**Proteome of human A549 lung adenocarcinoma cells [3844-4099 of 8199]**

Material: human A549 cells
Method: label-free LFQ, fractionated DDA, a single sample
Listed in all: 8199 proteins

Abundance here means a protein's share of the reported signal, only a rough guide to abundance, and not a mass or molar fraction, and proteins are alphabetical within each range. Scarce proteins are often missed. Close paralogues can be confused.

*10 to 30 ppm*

| gene | accession |
| --- | --- |
| A1BG | P04217 |
| AAMDC | Q9H7C9 |
| ABCB10 | Q9NRK6 |
| ABCB6 | Q9NP58 |
| ABHD16A | O95870 |
| ACAP2 | Q15057 |
| AFG2B | Q9BVQ7 |
| AKAP10 | O43572 |
| AKAP17A | Q02040 |
| ANKRD52 | Q8NB46 |
| AP1G2 | O75843 |
| AP1S1 | P61966 |
| ARGLU1 | Q9NWB6 |
| ARHGAP21 | Q5T5U3 |
| ARHGEF40 | Q8TER5 |
| ARID1B | Q8NFD5 |
| ARMC6 | Q6NXE6 |
| ASL | P04424 |
| ATG9A | Q7Z3C6 |
| ATPAF2 | Q8N5M1 |
| AVEN | Q9NQS1 |
| AZI1 | B2RN10 |
| B3KPX5 | B3KPX5 |
| B4GALT5 | O43286 |
| B7Z4U9 | B7Z4U9 |
| BABAM1 | Q9NWV8 |
| BCAP29 | Q9UHQ4 |
| BCL9L | Q86UU0 |
| BOLA3 | Q53S33 |
| BRI3BP | Q8WY22 |
| BUD31 | P41223 |
| C12orf57 | Q99622 |
| C17orf75 | Q9HAS0 |
| CAMK1D | Q8IU85 |
| CAPN7 | Q9Y6W3 |
| CASP2 | P42575 |
| CASP7 | P55210 |
| CD109 | Q6YHK3 |
| CD38 | P28907 |
| CDA | P32320 |
| CDH1 | P12830 |
| CDIPT | O14735 |
| CDKN2AIPNL | Q96HQ2 |
| CEACAM6 | P40199 |
| CEP41 | Q9BYV8 |
| CHID1 | Q9BWS9 |
| CHRAC1 | Q9NRG0 |
| CIAO3 | Q9H6Q4 |
| CLCN7 | P51798 |
| CLPTM1L | Q96KA5 |
| CNOT7 | Q9UIV1 |
| COG3 | Q96JB2 |
| COG6 | Q9Y2V7 |
| COMMD4 | Q9H0A8 |
| COMMD5 | Q9GZQ3 |
| CPSF4 | O95639 |
| CREBZF | Q9NS37 |
| CYSTM1 | Q9H1C7 |
| CYTH2 | Q99418 |
| DAPK3 | O43293 |
| DDX49 | Q9Y6V7 |
| DDX55 | Q8NHQ9 |
| DHTKD1 | Q96HY7 |
| DMAC1 | Q96GE9 |
| DOCK9 | A0A088AWN3 |
| DPH5 | Q9H2P9 |
| DRAP1 | Q14919 |
| DYNLT1 | P63172 |
| EHD3 | Q9NZN3 |
| EIF2AK4 | Q9P2K8 |
| ELMOD2 | Q8IZ81 |
| EMSY | Q7Z589 |
| EPHX2 | P34913 |
| EPN2 | I3L2B2 |
| ERCC3 | P19447 |
| ERGIC2 | Q96RQ1 |
| ERI1 | Q8IV48 |
| EXD2 | Q9NVH0 |
| FADD | Q13158 |
| FIBP | O43427 |
| FIS1 | Q9Y3D6 |
| GALK2 | Q01415 |
| GALNT4 | Q8N4A0 |
| GAMT | Q14353 |
| GAPD | Q16768 |
| GCA | P28676 |
| GCC1 | Q96CN9 |
| GLMN | Q92990 |
| GNAQ | P50148 |
| GNG5 | P63218 |
| GOLM2 | Q6P4E1 |
| GOLPH3L | Q9H4A5 |
| H3-3A/H3-5 | P84243 |
| HEATR6 | Q6AI08 |
| HECTD4 | Q9Y4D8 |
| HMGN4 | O00479 |
| HMMR | O75330 |
| HPS3 | Q969F9 |
| HPS6 | Q86YV9 |
| IAH1 | Q2TAA2 |
| IFT81 | Q8WYA0 |
| IL6ST | P40189 |
| IMPACT | A0A024RC24 |
| IRF3 | E2GIM5 |
| ISY1 | Q9ULR0 |
| ITPRIP | Q8IWB1 |
| KDM2A | Q9Y2K7 |
| KIAA2013 | Q8IYS2 |
| KIF3A | Q9Y496 |
| KIFC1 | Q9BW19 |
| KLHDC4 | Q8TBB5 |
| LCMT1 | Q9UIC8 |
| LGMN | Q99538 |
| LPCAT2 | Q7L5N7 |
| LTV1 | Q96GA3 |
| LYRM7 | Q5U5X0 |
| MCAT | Q8IVS2 |
| MCFD2 | Q8NI22 |
| MED14 | O60244 |
| MED27 | Q6P2C8 |
| METTL26 | Q96S19 |
| MGST2 | Q99735 |
| MICALL1 | Q8N3F8 |
| MIOS | Q9NXC5 |
| MIS12 | Q9H081 |
| MKKS | Q9HB66 |
| MORC2 | Q9Y6X9 |
| MPHOSPH8 | Q99549 |
| MRPL28 | Q13084 |
| MRPL32 | Q9BYC8 |
| MRPL55 | Q7Z7F7 |
| MRPS15 | P82914 |
| MRPS33 | Q9Y291 |
| MRTFB | Q9ULH7 |
| MTMR12 | Q9C0I1 |
| MYO19 | Q96H55 |
| NADSYN1 | Q6IA69 |
| NDUFB6 | O95139 |
| NECTIN3 | Q9NQS3 |
| NEDD1 | Q8NHV4 |
| NELFE | P18615 |
| NFAT5 | O94916 |
| NFYC | Q13952 |
| NKAP | Q8N5F7 |
| NPC1 | O15118 |
| NSD3 | Q9BZ95 |
| OARD1 | Q9Y530 |
| OSBPL3 | Q9H4L5 |
| OTUD4 | Q01804 |
| P3H2 | Q8IVL5 |
| PARG | Q86W56 |
| PCLAF | Q15004 |
| PDZD11 | Q5EBL8 |
| PECR | Q9BY49 |
| PEX19/DCAF8 | P40855 |
| PKM2 | H3BQ34 |
| PLCB4 | Q15147 |
| PLCL1 | Q15111 |
| PLEKHA7 | Q6IQ23 |
| PLK1 | P53350 |
| PNKD | Q8N490 |
| POLD3 | Q15054 |
| POLE4 | Q9NR33 |
| POLR1F | Q3B726 |
| POP7 | O75817 |
| PPP1R18 | Q6NYC8 |
| PPP1R9A | Q9ULJ8 |
| PPP2R5A | Q15172 |
| PRORP | O15091 |
| PRRC2B | Q5JSZ5 |
| PSMG1 | O95456 |
| PTER | Q96BW5 |
| QTRT1 | Q9BXR0 |
| QTRT2 | Q9H974 |
| R3HDM1 | Q15032 |
| RAB5B | P61020 |
| RABEPK | Q7Z6M1 |
| RABGEF1 | Q9UJ41 |
| RBCK1 | Q9BYM8 |
| RBM33 | Q96EV2 |
| RBM7 | J3KPD3 |
| RBPMS | Q93062 |
| REEP4 | Q9H6H4 |
| REPS1 | Q96D71 |
| RIMOC1 | A6NDU8 |
| RNF113A | O15541 |
| RNF214 | Q8ND24 |
| RNF31 | Q96EP0 |
| RPL26L1 | Q9UNX3 |
| RPP30 | P78346 |
| RPP38 | P78345 |
| RPRD1A | Q96P16 |
| RPS19BP1 | Q86WX3 |
| RPUSD2 | Q8IZ73 |
| RRP15 | Q9Y3B9 |
| RSL24D1 | Q9UHA3 |
| SAP130 | Q9H0E3 |
| SCAF1 | Q9H7N4 |
| SDE2 | Q6IQ49 |
| SENP3 | Q9H4L4 |
| SEPTIN3 | Q9UH03 |
| SEPTIN6 | Q14141 |
| SERPINE1 | P05121 |
| SHPK | Q9UHJ6 |
| SIPA1L2 | Q9P2F8 |
| SLAIN2 | Q9P270 |
| SLC39A10 | Q9ULF5 |
| SLC44A1 | Q8WWI5 |
| SLC4A7 | E9PFN4 |
| SMG6 | Q86US8 |
| SNX4 | O95219 |
| SPG21 | Q9NZD8 |
| SQLE | Q14534 |
| SRBD1 | Q8N5C6 |
| SRFBP1 | Q8NEF9 |
| SUGP1 | Q8IWZ8 |
| SYT1 | P21579 |
| SYVN1 | Q86TM6 |
| TACC3 | Q9Y6A5 |
| TAF6 | P49848 |
| TAMM41 | Q96BW9 |
| TANC2 | Q9HCD6 |
| TARBP2 | Q15633 |
| TBCC | Q15814 |
| TDRKH | Q9Y2W6 |
| TEP1 | Q99973 |
| TLE3 | Q04726 |
| TMA16 | Q96EY4 |
| TMEM30A | Q9NV96 |
| TMEM65 | Q6PI78 |
| TNFAIP8 | O95379 |
| TOLLIP | Q9H0E2 |
| TOMM6 | Q96B49 |
| TOR1B | O14657 |
| TRIM24 | O15164 |
| TRIM26 | Q12899 |
| TSC2 | P49815 |
| TSC22D4 | Q9Y3Q8 |
| TTC9C | Q8N5M4 |
| TTI2 | Q6NXR4 |
| UBR1 | Q8IWV7 |
| UBXN6 | Q9BZV1 |
| UFM1 | P61960 |
| USP36 | Q9P275 |
| VKORC1 | Q9BQB6 |
| VPS13A | Q96RL7 |
| VPS50 | Q96JG6 |
| WAC | Q9BTA9 |
| WAPL | Q7Z5K2 |
| WDR4 | P57081 |
| WDR81 | Q562E7 |
| WTAP | Q15007 |
| XPO4 | Q9C0E2 |
| XRCC4 | Q13426 |
| ZFC3H1 | O60293 |
| ZNF574 | Q6ZN55 |